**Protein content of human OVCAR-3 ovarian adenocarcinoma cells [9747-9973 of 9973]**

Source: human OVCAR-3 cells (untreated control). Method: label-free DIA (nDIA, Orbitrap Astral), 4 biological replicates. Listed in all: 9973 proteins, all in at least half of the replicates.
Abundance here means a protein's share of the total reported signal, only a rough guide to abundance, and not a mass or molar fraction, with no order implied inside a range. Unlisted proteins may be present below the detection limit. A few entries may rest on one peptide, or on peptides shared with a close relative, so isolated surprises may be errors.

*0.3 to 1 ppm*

| gene | description |
| --- | --- |
| A2ML1 | Alpha-2-macroglobulin-like protein 1 |
| ABHD17C | Alpha/beta hydrolase domain-containing protein 17C |
| ANKRD13C | Ankyrin repeat domain-containing protein 13C |
| AVPI1 | Arginine vasopressin-induced protein 1 |
| B3GALT1 | Beta-1,3-galactosyltransferase 1 |
| B4GALT2 | Beta-1,4-galactosyltransferase 2 |
| BTBD3 | BTB/POZ domain-containing protein 3 |
| C12orf60 | Uncharacterized protein C12orf60 |
| C16orf86 | Uncharacterized protein C16orf86 |
| CA3 | Carbonic anhydrase 3 |
| CALHM2 | Calcium homeostasis modulator protein 2 |
| CAPRIN2 | Caprin-2 |
| CASKIN1 | Caskin-1 |
| CCDC149 | Coiled-coil domain-containing protein 149 |
| CCDC77 | Coiled-coil domain-containing protein 77 |
| CCDC82 | Coiled-coil domain-containing protein 82 |
| CCNF | Cyclin-F |
| CDCA7 | Cell division cycle-associated protein 7 |
| CDH18 | Cadherin-18 |
| CDK20 | Cyclin-dependent kinase 20 |
| CLIP4 | CAP-Gly domain-containing linker protein 4 |
| CLSTN3 | Calsyntenin-3 |
| CNTN1 | Contactin-1 |
| COL1A2 | Collagen alpha-2(I) chain |
| COL3A1 | Collagen alpha-1(III) chain |
| CRB2 | Protein crumbs homolog 2 |
| CREB5 | Cyclic AMP-responsive element-binding protein 5 |
| CRHR1 | Corticotropin-releasing factor receptor 1 |
| DAZ2/DAZ4/DAZ1/… | Deleted in azoospermia protein 2 |
| DCDC1 | Doublecortin domain-containing protein 1 |
| DCUN1D3 | DCN1-like protein 3 |
| DENND1B | DENN domain-containing protein 1B |
| DGCR6 | Protein DGCR6 |
| DMRT3 | Doublesex- and mab-3-related transcription factor 3 |
| EEF1AKMT1 | EEF1A lysine methyltransferase 1 |
| EEF2KMT | Protein-lysine N-methyltransferase EEF2KMT |
| EFCAB7 | EF-hand calcium-binding domain-containing protein 7 |
| ENTREP1 | Endosomal transmembrane epsin interactor 1 |
| EPGN | Epigen |
| F2RL1 | Proteinase-activated receptor 2 |
| FAM135A | Protein FAM135A |
| FAM219A | Protein FAM219A |
| FAM50B | Protein FAM50B |
| FANCC | Fanconi anemia group C protein |
| FBXL3 | F-box/LRR-repeat protein 3 |
| FBXO34 | F-box only protein 34 |
| FBXO44 | F-box only protein 44 |
| FGF12 | Fibroblast growth factor 12 |
| FLVCR2 | Choline/ethanolamine transporter FLVCR2 |
| FNIP1 | Folliculin-interacting protein 1 |
| FOXJ2 | Forkhead box protein J2 |
| FOXM1 | Forkhead box protein M1 |
| FRMD4A | FERM domain-containing protein 4A |
| FSCN2 | Fascin-2 |
| FUT1 | Galactoside alpha-(1,2)-fucosyltransferase 1 |
| FUZ | Protein fuzzy homolog |
| FZD1 | Frizzled-1 |
| GAS8 | Dynein regulatory complex subunit 4 |
| GKAP1 | G kinase-anchoring protein 1 |
| GPR155 | Lysosomal cholesterol signaling protein |
| GPR157 | G-protein coupled receptor 157 |
| GPR161 | G-protein coupled receptor 161 |
| GUCD1 | Protein GUCD1 |
| HELQ | Helicase POLQ-like |
| HINFP | Histone H4 transcription factor |
| HIPK2 | Homeodomain-interacting protein kinase 2 |
| HMSD | Serpin-like protein HMSD |
| HOGA1 | 4-hydroxy-2-oxoglutarate aldolase, mitochondrial |
| HOXA4 | Homeobox protein Hox-A4 |
| ICA1L | Islet cell autoantigen 1-like protein |
| IER5 | Immediate early response gene 5 protein |
| IFI44L | Interferon-induced protein 44-like |
| IGFBP5 | Insulin-like growth factor-binding protein 5 |
| IGSF1 | Immunoglobulin superfamily member 1 |
| INVS | Inversin |
| JRK | Jerky protein homolog |
| KCTD7 | BTB/POZ domain-containing protein KCTD7 |
| KIF27 | Kinesin-like protein KIF27 |
| KLHL17 | Kelch-like protein 17 |
| KRT84 | Keratin, type II cuticular Hb4 |
| LARGE1 | Xylosyl- and glucuronyltransferase LARGE1 |
| LBHD1 | LBH domain-containing protein 1 |
| LDHAL6A | L-lactate dehydrogenase A-like 6A |
| LDLRAD3 | Low-density lipoprotein receptor class A domain-containing protein 3 |
| LMLN | Leishmanolysin-like peptidase |
| LMO4 | LIM domain transcription factor LMO4 |
| LOC114841035 | Uncharacterized protein |
| LRRC49 | Leucine-rich repeat-containing protein 49 |
| MACROD2 | ADP-ribose glycohydrolase MACROD2 |
| MAP3K10 | Mitogen-activated protein kinase kinase kinase 10 |
| MAP3K15 | Mitogen-activated protein kinase kinase kinase 15 |
| MAPK6 | Mitogen-activated protein kinase 6 |
| METRNL | Meteorin-like protein |
| MFAP3 | Microfibril-associated glycoprotein 3 |
| MFSD9 | Major facilitator superfamily domain-containing protein 9 |
| MITF | Microphthalmia-associated transcription factor |
| MOCS1 | Molybdenum cofactor biosynthesis protein 1 |
| MPND | MPN domain-containing protein |
| MPZL3 | Myelin protein zero-like protein 3 |
| MRPL36 | Large ribosomal subunit protein bL36m |
| NEK11 | Serine/threonine-protein kinase Nek11 |
| NFKBIL1 | NF-kappa-B inhibitor-like protein 1 |
| NKD2 | Protein naked cuticle homolog 2 |
| NKX6-1 | Homeobox protein Nkx-6.1 |
| NLK | Serine/threonine-protein kinase NLK |
| NPHP1 | Nephrocystin-1 |
| NR3C2 | Mineralocorticoid receptor |
| ODAD2 | Outer dynein arm-docking complex subunit 2 |
| OSER1 | Oxidative stress-responsive serine-rich protein 1 |
| OTX1 | Homeobox protein OTX1 |
| PALB2 | Partner and localizer of BRCA2 |
| PAQR4 | Progestin and adipoQ receptor family member 4 |
| PLEKHO1 | Pleckstrin homology domain-containing family O member 1 |
| PLXNA4 | Plexin-A4 |
| PODN | Podocan |
| PRODH | Proline dehydrogenase 1, mitochondrial |
| PTPDC1 | Protein tyrosine phosphatase domain-containing protein 1 |
| RAD52 | DNA repair protein RAD52 homolog |
| RAPGEFL1 | Rap guanine nucleotide exchange factor-like 1 |
| RENBP | N-acylglucosamine 2-epimerase |
| RMND5B | E3 ubiquitin-protein transferase RMND5B |
| RNF121 | E3 ubiquitin ligase RNF121 |
| RNF150 | RING finger protein 150 |
| RWDD2A | RWD domain-containing protein 2A |
| SEMA3E | Semaphorin-3E |
| SH3RF2 | E3 ubiquitin-protein ligase SH3RF2 |
| SIAH2 | E3 ubiquitin-protein ligase SIAH2 |
| SLC25A51 | Mitochondrial nicotinamide adenine dinucleotide transporter SLC25A51 |
| SLC39A8 | Metal cation symporter ZIP8 |
| SLC39A9 | Zinc transporter ZIP9 |
| SLC44A3 | Choline transporter-like protein 3 |
| SLC45A4 | Solute carrier family 45 member 4 |
| SOSTDC1 | Sclerostin domain-containing protein 1 |
| SPIN2B | Spindlin-2B |
| SPRING1 | SREBP regulating gene protein |
| SRSF12 | Serine/arginine-rich splicing factor 12 |
| SSR2 | Translocon-associated protein subunit beta |
| STK16 | Serine/threonine-protein kinase 16 |
| SYDE2 | Rho GTPase-activating protein SYDE2 |
| TBC1D19 | TBC1 domain family member 19 |
| TM4SF1 | Transmembrane 4 L6 family member 1 |
| TMEM14A | Transmembrane protein 14A |
| TMEM183A | Transmembrane protein 183A |
| TMEM44 | Transmembrane protein 44 |
| TNIP2 | TNFAIP3-interacting protein 2 |
| TNKS2 | Poly [ADP-ribose] polymerase tankyrase-2 |
| TRIM23 | E3 ubiquitin-protein ligase TRIM23 |
| TRIM67 | Tripartite motif-containing protein 67 |
| TRIM68 | E3 ubiquitin-protein ligase TRIM68 |
| TRMT10B | tRNA methyltransferase 10 homolog B |
| TRMT2B | tRNA (uracil-5-)-methyltransferase homolog B |
| TSPYL4 | Testis-specific Y-encoded-like protein 4 |
| TULP4 | Tubby-related protein 4 |
| UPF3A | Regulator of nonsense transcripts 3A |
| USP27X | Ubiquitin carboxyl-terminal hydrolase 27 |
| USP45 | Ubiquitin carboxyl-terminal hydrolase 45 |
| USP53 | Ubiquitin carboxyl-terminal hydrolase 53 |
| VEGFB | Vascular endothelial growth factor B |
| WHAMM | WASP homolog-associated protein with actin, membranes and microtubules |
| ZBTB47 | Zinc finger and BTB domain-containing protein 47 |
| ZBTB8A | Zinc finger and BTB domain-containing protein 8A |
| ZFAT | Zinc finger protein ZFAT |
| ZFX | Zinc finger X-chromosomal protein |
| ZKSCAN2 | Zinc finger protein with KRAB and SCAN domains 2 |
| ZNF124 | Zinc finger protein 124 |
| ZNF202 | Zinc finger protein 202 |
| ZNF235 | Zinc finger protein 235 |
| ZNF268 | Zinc finger protein 268 |
| ZNF280B | Zinc finger protein 280B |
| ZNF341 | Zinc finger protein 341 |
| ZNF35 | Zinc finger protein 35 |
| ZNF430 | Zinc finger protein 430 |
| ZNF436 | Zinc finger protein 436 |
| ZNF445 | Zinc finger protein 445 |
| ZNF446 | Zinc finger protein 446 |
| ZNF525 | Zinc finger protein 525 |
| ZNF552 | Zinc finger protein 552 |
| ZNF587 | Zinc finger protein 587 |
| ZNF587B | Zinc finger protein 587B |
| ZNF605 | Zinc finger protein 605 |
| ZNF670 | Zinc finger protein 670 |
| ZNF710 | Zinc finger protein 710 |
| ZNF773 | Zinc finger protein 773 |
| ZNG1B | Zinc-regulated GTPase metalloprotein activator 1B |
| ZRSR2 | U2 small nuclear ribonucleoprotein auxiliary factor 35 kDa subunit-related protein 2 |
| ZSCAN20 | Zinc finger and SCAN domain-containing protein 20 |

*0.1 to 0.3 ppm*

| gene | protein name |
| --- | --- |
| ANKDD1A | Ankyrin repeat and death domain-containing protein 1A |
| ANKRD30A | Ankyrin repeat domain-containing protein 30A |
| BEX4 | Protein BEX4 |
| CCDC34 | Coiled-coil domain-containing protein 34 |
| CCSER2 | Serine-rich coiled-coil domain-containing protein 2 |
| FBXW7 | F-box/WD repeat-containing protein 7 |
| FCHO1 | F-BAR domain only protein 1 |
| HMGN3 | High mobility group nucleosome-binding domain-containing protein 3 |
| HSF2 | Heat shock factor protein 2 |
| MFSD3 | Major facilitator superfamily domain-containing protein 3 |
| MSANTD3 | Myb/SANT-like DNA-binding domain-containing protein 3 |
| PDZD2 | PDZ domain-containing protein 2 |
| PNMA8A | Paraneoplastic antigen-like protein 8A |
| REXO1 | RNA exonuclease 1 homolog |
| RNF145 | RING finger protein 145 |
| SESN1 | Sestrin-1 |
| SHLD2 | Shieldin complex subunit 2 |
| SPSB3 | SPRY domain-containing SOCS box protein 3 |
| STOX1 | Storkhead-box protein 1 |
| TEX15 | Testis-expressed protein 15 |
| TFCP2L1 | Transcription factor CP2-like protein 1 |
| TICAM2 | TIR domain-containing adapter molecule 2 |
| TRIM39 | E3 ubiquitin-protein ligase TRIM39 |
| TRIM45 | E3 ubiquitin-protein ligase TRIM45 |
| TSPAN31 | Tetraspanin-31 |
| WSB2 | WD repeat and SOCS box-containing protein 2 |
| ZNF45 | Zinc finger protein 45 |
| ZNF490 | Zinc finger protein 490 |
| ZNF564 | Zinc finger protein 564 |
| ZNF607 | Zinc finger protein 607 |
| ZNF616 | Zinc finger protein 616 |
| ZSWIM3 | Zinc finger SWIM domain-containing protein 3 |

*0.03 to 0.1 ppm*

| gene | protein |
| --- | --- |
| ANKRD9 | Ankyrin repeat domain-containing protein 9 |
| ATF7IP2 | Activating transcription factor 7-interacting protein 2 |
| CHST12 | Carbohydrate sulfotransferase 12 |
| GTDC1 | tRNA-queuosine alpha-mannosyltransferase |
| ZBTB22 | Zinc finger and BTB domain-containing protein 22 |
| ZNF41 | Zinc finger protein 41 |
| ZNF467 | Zinc finger protein 467 |
| ZNF484 | Zinc finger protein 484 |

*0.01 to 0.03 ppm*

| symbol | name |
| --- | --- |
| EFCAB11 | EF-hand calcium-binding domain-containing protein 11 |